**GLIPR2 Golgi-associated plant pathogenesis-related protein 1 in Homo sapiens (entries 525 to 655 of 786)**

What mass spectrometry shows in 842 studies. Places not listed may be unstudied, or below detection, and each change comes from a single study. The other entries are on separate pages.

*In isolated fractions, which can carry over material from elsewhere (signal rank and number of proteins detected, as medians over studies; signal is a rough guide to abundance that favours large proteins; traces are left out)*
- HEK293T cells, extracellular vesicles: #850 of 4200 (1 study)
- C91/PL cells, virions (Homo sapiens with Human T-lymphotropic virus 1): #610 of 2100 (1 study)
- fibroblasts, mitochondria: #680 of 2300 (1 study)
- trophectoderm stem cells, extracellular vesicles: #670 of 2300 (1 study)
- kidney organoids, cellular fraction: #1000 of 4100 (1 study)
- rhabdomyosarcoma cells, membranes: #920 of 3300 (1 study)
- HEK293 cells, mitochondria: #1300 of 7000 (2 studies, 1100 to 1600)
- U2OS cells, chromatin: #1100 of 4400 (2 studies, 590 to 1600)
- SK-N-AS cells, plasma membrane: #1100 of 4400 (1 study)
- bronchial epithelial cells, mucus: #1100 of 4000 (1 study)
- angular gyrus, sarkosyl-insoluble fraction: #1100 of 4000 (1 study)
- LNCaP cells, extracellular vesicles: #1100 of 3800 (1 study)
- kidney organoids, extracellular matrix: #1100 of 3500 (1 study)
- IMR-90 cells, soluble fraction: #1600 of 7100 (1 study)
- SK-N-BE(2)-C cells, plasma membrane: #1300 of 4900 (1 study)
- IMR-90 cells, insoluble fraction: #1700 of 7300 (1 study)

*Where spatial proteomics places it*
- plasma membrane (UniProt gives Golgi): U2OS cells, Flp-In 293 cells, MRC-5 cells, HFFF2 cells, fibroblasts, HEK293 cells, SGBS adipocytes, SGBS preadipocytes, THP-1 cells, iNeurons, A549 cells

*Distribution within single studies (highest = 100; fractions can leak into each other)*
- soft tissue cancer cell lines 100, thyroid cancer cells 90, autonomic ganglia cancer cell lines 67, prostate cancer cell lines 64, down to large intestine cancer cell lines 12
- hCMEC/D3 cells plasma membrane 100, hCMEC/D3 cells crude membranes 57, HBMEC/ciB cells plasma membrane 31, HBMEC/ciB cells crude membranes 15
- HCC70 cells 100, HCC1187 cells 75, HCC1569 cells 65, HCC1937 cells 55, down to LCC2 cells 30
- MDA-MB-157 cells 100, HCC1143 cells 33, SUM149PT cells 27, HCC38 cells 20, down to T47D cells 14
- HCC1599 cells 100, HCC2157 cells 84, HCC1937 cells 33, SUM185PE cells 22, down to MDA-MB-453 cells 15
- Kupffer cells 100, hepatic stellate cells 9, liver sinusoidal endothelial cells 6
- foreskin fibroblasts 100, embryoid bodies 35, induced pluripotent stem cells 14
- foreskin fibroblasts 100, embryoid bodies 66, embryonic stem cells 47
- foreskin fibroblasts 100, embryoid bodies 69, embryonic stem cells 34
- OCI-AML2 cells 100, MM1 cells 95, SKM-1 cells 67, OCI-AML3 cells 63, down to PLB-985 cells 6
- TALL-104 cells 100, COG-LL-317 cells 74, CCRF-HSB-2 cells 52, MOLT-3 cells 47, down to SUP-B15 cells 4
- COR-L24 cells 100, KYSE-270 cells 65, SU.86.86 cells 4
- foreskin fibroblasts 100, 2102Ep cells 14
- iPSC-derived endothelial cells 100, HUVEC 67, induced pluripotent stem cells 28
- fractions of trophectoderm stem cells: extracellular vesicles 100
- Jurkat cells 100, SK-N-AS cells 24, HEK293T cells 15, CAL-33 cells 10
- SNU-182 cells 100, SNU-387 cells 31, PH5CH hepatocytes 20, HLE cells 12, down to PLC/PRF/5 cells 2
- Jurkat cells 100, LPS141 cells 81, NCI-H2030 cells 24, A431 cells 22, down to SK-MEL-2 cells 3
- SNU-182 cells 100, SNU-387 cells 31, PH5CM-LTb1 cells 29, PH5CH cells 20, down to PLC/PRF/5 cells 2
- GIN31 cells 100, astrocytes 62, GIN28 cells 43, GIN8 cells 15
- GIN31 cells membranes 100, astrocytes membranes 77, GIN28 cells membranes 64, GIN8 cells membranes 26
- SK-OV-3 cells 100, KURAMOCHI cells 42, IGROV1 cells 20, ES-2 cells 11, down to NIH:OVCAR-3 cells 5
- NOMO-1 cells 100, K562 cells 14, MOLM-16 cells 8

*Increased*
- bleomycin (60 ug/mL, 72 h) vs DMSO control [human A549 lung adenocarcinoma cells]: 1.9x (n=5)
- cisplatin vs dimethylformamide vehicle [human A549 lung carcinoma cells]: 2x (n=5)
- term vs second trimester gestation [extracellular vesicles isolated from human amniotic fluid]: 2x (n=6)
- osteogenic induction for 14 days vs growth medium (day 0), mock control cells [human ASC/TERT1 adipose-derived mesenchymal stem cells carrying an empty vector]: 1.7x (n=3)
- osteogenic induction for 14 days vs growth medium (day 0), control shRNA cells [human ASC/TERT1 adipose-derived mesenchymal stem cells carrying a control shRNA vector]: 2.4x (n=3)
- 7 days storage vs immediate processing, citrate tube [large extracellular vesicles isolated from blood plasma of healthy adults]: 5.7x (n=3)
- SARS-CoV-2 infection vs mock, both vehicle-treated [primary normal human bronchial epithelial cells (NHBE) grown in culture]: 1.8x (n=6)
- hESC-macrophage engraftment vs no macrophages, day 3 [engineered cardiac microtissues from human embryonic stem cell-derived cardiomyocytes and fibroblasts]: 1.6x (n=7)
- day 120 vs day 0 of differentiation [human cerebral organoids derived from stem cells]: 1.5x (n=4)
- cortical organoids (IDMA medium) vs undifferentiated iPSCs [10-week cortical organoids differentiated from human induced pluripotent stem cells vs human induced pluripotent stem cells (UCLiOO017-A-1 line)]: 2.2x (n=3)
- p62 knockdown vs control shRNA [cultured human cancer cells carrying mutant p53 R273H]: 2.6x (n=2)
- p53 and p62 double knockdown vs control shRNA [cultured human cancer cells carrying mutant p53 R273H]: 2.6x (n=2)
- 120 days of differentiation vs undifferentiated stem cells [human neocortex-derived neuroepithelial stem cell cultures]: 3.3x (n=2)
- rosiglitazone vs solvent control [adipocytes differentiated in culture from stromal vascular fraction cells of human subcutaneous adipose tissue]: 1.9x (n=7)
- embryoid bodies vs iPSCs [embryoid bodies differentiated from human hi12 iPSCs vs human hi12 induced pluripotent stem cells]: 2.4x (n=3)
- embryoid body differentiation vs undifferentiated stem cells [embryoid bodies differentiated from human H9 embryonic stem cells vs human H9 embryonic stem cells]: 1.4x (n=3)
- embryoid body differentiation vs undifferentiated stem cells [embryoid bodies differentiated from human HS980 embryonic stem cells vs human HS980 embryonic stem cells]: 2x (n=3)
- polychromatophilic stage vs late basophilic stage [FACS-sorted erythroid cells from in vitro differentiation of human CD34+ hematopoietic stem and progenitor cells]: 1.8x (n=4)
- Barrett's esophagus vs normal esophagus [esophageal biopsies from humans]: 2x (n=5)
- doxycycline-induced EWSR1-ERG knockdown vs untreated [human EW-3 Ewing sarcoma cells with doxycycline-inducible EWSR1-ERG shRNA]: 2.3x (n=3)
- Alzheimer's disease (Braak 4-6) vs non-demented controls (Braak 0-3) [frontal cortex tissue homogenates from human donors]: 2x (n=30)
- 5 µM FRB44 vs untreated [patient-derived GNS166 glioma stem cells cultured as adherent neural stem cell cultures]: 1.5x (n=4)
- YRDC knockdown vs control knockdown, both in high threonine medium [human GSC456 glioblastoma stem cells]: 1.6x (n=4)
- gefitinib-resistant HCC827/GR vs parental HCC827 [human HCC827 lung adenocarcinoma cells]: 8.3x (n=3)
- TGFB1 (10 ng/mL, 48 h) vs untreated [human HCCLM3 hepatocellular carcinoma cells]: quantified only in TGFB1 (n=3)
- COX6B1 knockout vs wild type [human HEK293 cells]: 1.5x (n=3)
- chronic heat stress 39 °C for 4 days vs 37 °C, wild type [human HEK293T cells]: 1.5x (n=3)
- chronic heat stress 39 °C for 4 days vs 37 °C, Hsp90β knockout [human HEK293T cells]: 1.6x (n=3)
- PNPLA3-I148M vs wild-type PNPLA3 [human Hep3B hepatoma cells with endogenous PNPLA3 (HiBiT-tagged)]: 1.4x (n=8)
- HNF4A DNA-binding domain deletion vs wild type, at day 9 [hepatic progenitor cells (day 9 of differentiation) derived from human embryonic stem cells]: 4.4x (n=4)
- HNF4A SUMO consensus motif mutant (K365R, D367A) vs wild type, at day 9 [hepatic progenitor cells (day 9 of differentiation) derived from human embryonic stem cells]: 2.4x (n=4)
- HNF4A DNA-binding domain deletion vs wild type, at day 16 [immature hepatocytes (day 16 of differentiation) derived from human embryonic stem cells]: 2.2x (n=4)
- PRMT6 knockout vs none, both in JMJD5 knockout cells [human HepG2 cells]: 1.7x (n=3)
- venetoclax-azacitidine resistant subline vs parental [human HL-60 acute myeloid leukemia cells]: 2.4x (n=4)
- sodium butyrate (0.5 mM, 5 days) vs undifferentiated [human HL-60 clone 15 cells]: 2x (n=4)
- sodium butyrate plus IL-5 (5 days) vs undifferentiated [human HL-60 clone 15 cells]: 1.6x (n=4)
- day 7 vs day 0 of differentiation [human imBMEP-A immortalized bone marrow erythroid progenitor cells]: 1.8x (n=8)
- replicative senescent vs proliferative [NP-40-insoluble fraction of human IMR90 lung fibroblasts]: 1.6x (n=4)
- serum starvation (0.01% FBS, 1 day) vs complete medium [proliferative early-passage human IMR90 lung fibroblasts]: 1.9x (n=3)
- induced hepatocytes vs iPSCs, both control [induced hepatocytes differentiated from human iPSCs in culture vs human induced pluripotent stem cells]: quantified only in iHep control (n=5)
- Ngn2-induced neurons (18 days) vs hiPSCs [human hiPSC-derived Ngn2-induced neurons vs human hiPSCs]: 7.7x (n=2)
- differentiation time point 10 vs time point 1 [human iPSC-derived NGN2-induced glutamatergic neurons]: 9x (n=2)
- day 1 vs day 0 of neuronal differentiation [H9 human embryonic stem cells differentiating into induced neurons by NGN2 induction]: 7x (n=2)
- day 2 vs day 0 of neuronal differentiation [H9 human embryonic stem cells differentiating into induced neurons by NGN2 induction]: 23x (n=2)
- day 4 vs day 0 of neuronal differentiation [H9 human embryonic stem cells differentiating into induced neurons by NGN2 induction]: 28x (n=2)
- day 6 vs day 0 of neuronal differentiation [H9 human embryonic stem cells differentiating into induced neurons by NGN2 induction]: 22x (n=2); this study has 3 more such comparisons
- 9 days of differentiation vs undifferentiated iPSCs [human iPSC-derived NGN2-induced glial-free excitatory neurons (igNeurons) differentiated from iPSCs]: 9.9x (n=3)
- day 40 neurons vs undifferentiated iPSCs [human iPSC-derived NGN2-induced glial-free excitatory neurons (igNeurons) differentiated from iPSCs]: 6.6x (n=3)
- day 7 of neuronal induction vs undifferentiated iPSCs [human iPSC-derived cells carrying doxycycline-inducible NGN2, cultured feeder-free]: 14x (n=3)
- day 14 of neuronal induction vs undifferentiated iPSCs [human iPSC-derived cells carrying doxycycline-inducible NGN2, cultured feeder-free]: 8.9x (n=3)
- lesional psoriasis skin vs healthy control skin [laser-microdissected inner epidermis (excluding stratum corneum) of human skin biopsies]: 1.5x (n=8)
- pro-fibrotic conditions (no bFGF, higher seeding density) vs control (bFGF) [decellularized extracellular matrix deposited by iPSC-derived cardiac fibroblasts]: 1.9x (n=3)
- iPSC-derived endothelial cells (day 21) vs undifferentiated iPSCs [human iPSC-derived endothelial cells vs human induced pluripotent stem cells]: 3.5x (n=3)
- day 3 of neuronal differentiation vs undifferentiated iPSCs [human KOLF2.1J iPSCs differentiated into neurons in culture]: 19x (n=5)
- day 7 of neuronal differentiation vs undifferentiated iPSCs [human KOLF2.1J iPSCs differentiated into neurons in culture]: 17x (n=5)
- day 10 of neuronal differentiation vs undifferentiated iPSCs [human KOLF2.1J iPSCs differentiated into neurons in culture]: 11x (n=5)
- day 14 of neuronal differentiation vs undifferentiated iPSCs [human KOLF2.1J iPSCs differentiated into neurons in culture]: 8.7x (n=5); this study has 2 more such comparisons
- day 1 vs day 0 of doxycycline-induced NGN3 differentiation [human NGN3-inducible iPSC-derived neurons (NGN3m line) differentiated in culture]: quantified only in Day 1 (n=3)
- day 3 vs day 0 of doxycycline-induced NGN3 differentiation [human NGN3-inducible iPSC-derived neurons (NGN3m line) differentiated in culture]: quantified only in Day 3 (n=3)
- day 5 vs day 0 of doxycycline-induced NGN3 differentiation [human NGN3-inducible iPSC-derived neurons (NGN3m line) differentiated in culture]: quantified only in Day 5 (n=3)
- day 4 of differentiation vs day 0 iPSCs [human Ff-I01 iPSCs differentiated into hepatocyte-like cells in 2D culture]: 4.5x (n=2)
- day 7 of differentiation vs day 0 iPSCs [human Ff-I01 iPSCs differentiated into hepatocyte-like cells in 2D culture]: 15x (n=3)
- day 9 of differentiation vs day 0 iPSCs [human Ff-I01 iPSCs differentiated into hepatocyte-like cells in 2D culture]: 43x (n=3)
- day 11 of differentiation vs day 0 iPSCs [human Ff-I01 iPSCs differentiated into hepatocyte-like cells in 2D culture]: 30x (n=3); this study has 3 more such comparisons
- erdafitinib-resistant vs parental [human JMSU1 bladder cancer cells]: 2.4x (n=3)
- MYLIP knockdown vs non-targeting control [lysosomes isolated by Lyso-IP from human K562 CRISPRi cells (total lysosomal extract)]: 1.3x (n=3)
- imatinib vs untreated in K562 [human K562 chronic myeloid leukemia cells and their imatinib-resistant derivative ImR]: 2.2x (n=4)
- day 34 vs day 22 of differentiation [kidney organoids differentiated from human induced pluripotent stem cells]: 5.4x (n=3)
- TGF-β for 48 h (samples labelled tgfb_1ug) vs untreated [primary human kidney proximal tubular epithelial cells (hTECs) expanded in culture]: 1.3x (n=3)
- TGF-β for 48 h (samples labelled tgfb_2ug) vs untreated [primary human kidney proximal tubular epithelial cells (hTECs) expanded in culture]: 1.3x (n=3)
- lymphocyte-rich hepatocellular carcinoma vs adjacent normal tissue [formalin-fixed paraffin-embedded liver tissue from patients with hepatocellular carcinoma]: 1.5x (n=13)
- severe alcohol-related hepatitis vs healthy liver [RIPA-soluble protein fraction of human liver tissue]: 3.1x (n=11)
- alcohol-related cirrhosis vs healthy liver [RIPA-soluble protein fraction of human liver tissue]: 2.4x (n=11)
- 10 nM R1881 vs ethanol vehicle [human LNCaP cells grown in charcoal-stripped serum medium]: 1.9x (n=3)
- day 15 of differentiation vs day 0, wild type [human LUHMES cells differentiated towards neurons in culture]: 1.9x (n=3)
- CL1-5 cell line vs CL1-0 cell line [membrane proteins from human lung adenocarcinoma cell lines]: 1.7x (n=3)
- A-83-01 vs no inhibitor, both with TGFb [human LX2 hepatic stellate cells]: 1.6x (n=3)
- 25% cell-free amniotic fluid vs none, both with TGFb [human LX2 hepatic stellate cells]: 1.5x (n=3)
- STARD7 shRNA knockdown vs control shRNA [human MCF7 breast cancer cells]: 1.8x (n=3)
- PMA (96 h) vs untreated [human MO3.13 oligodendroglial cell line]: 1.9x (n=3)
- PMA vs untreated [human MO3.13 oligodendroglial cell line]: 1.6x (n=3)
- M1 polarization (LPS + IFN-gamma) vs M2 polarization (IL-4 + IL-13) [in vitro polarized macrophages derived from blood monocytes of healthy donors]: 1.6x (n=3)
- IFN-γ (48 h) vs no IFN-γ, both with PTP4A1 siRNA [human NCI-H1944 lung adenocarcinoma cells]: 1.4x (n=3)
- day 120 vs day 40 in hSYN1::dTomato+ neurons [hSYN1::dTomato-positive cells FACS-sorted from telencephalic organoids grown from human H9 dual reporter stem cells]: 2x (n=3)
- EZH2 inhibitor vs DMSO [human OCI-Ly18 diffuse large B cell lymphoma cells]: 1.8x (n=4)
- DOT1L inhibitor plus EZH2 inhibitor vs DMSO [human OCI-Ly18 diffuse large B cell lymphoma cells]: 2.2x (n=4)
- sotorasib plus JWJ-01-306 vs sotorasib alone (5 days) [human pancreatic ductal adenocarcinoma cells]: 1.6x (n=3)
- 5 uM brequinar (24 h) vs DMSO [human PaTu-8988T pancreatic cancer cells]: 1.6x (n=3)
- STAU1 knockdown vs control [human RD embryonal rhabdomyosarcoma cells]: 2x (n=3)
- doxycycline-induced EWSR1-FLI1 knockdown vs untreated [human RD-ES Ewing sarcoma cells with doxycycline-inducible EWSR1-FLI1 shRNA]: 2.2x (n=3)
- blood frozen at -80 °C for 21 days vs fresh, extruded vesicles [erythrocyte membrane vesicles extruded from ghosts of human donor erythrocytes]: 2.4x (n=3)